## NAP1L1 co-immunoprecipitation from mouse embryonic stem cells: Nap1l1 knockout versus wild type

NAP1L1 is a histone chaperone of the nucleosome assembly protein family that shuttles histones H2A–H2B and helps assemble chromatin. Here it was immunoprecipitated from wild-type mouse embryonic stem cells and from cells lacking Nap1l1 entirely, and the co-purifying proteins were identified and quantified by label-free LC-MS/MS. Material pulled down from the knockout shows which proteins stick to the antibody and beads without the bait, so proteins that drop in the knockout are candidate NAP1L1-specific partners.

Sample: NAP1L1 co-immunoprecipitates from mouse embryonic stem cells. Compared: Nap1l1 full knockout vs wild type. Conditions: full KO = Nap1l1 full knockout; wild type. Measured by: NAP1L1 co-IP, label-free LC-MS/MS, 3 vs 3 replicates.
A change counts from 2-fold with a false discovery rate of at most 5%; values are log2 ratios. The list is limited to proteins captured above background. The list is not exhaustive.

Of 2111 proteins compared, none was higher and 1 lower in “full KO” than in “wild type”.

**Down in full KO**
Nap1l1 (Nucleosome assembly protein 1-like 1): -3.1, 3/3 agree.

NAP1L1 itself is the protein that falls most clearly when the gene is deleted, which confirms the antibody captures its target. Most other co-purifying proteins, including abundant ribosomal and chromatin proteins, are recovered at similar levels with or without the bait, so they are largely background binding to the antibody or beads.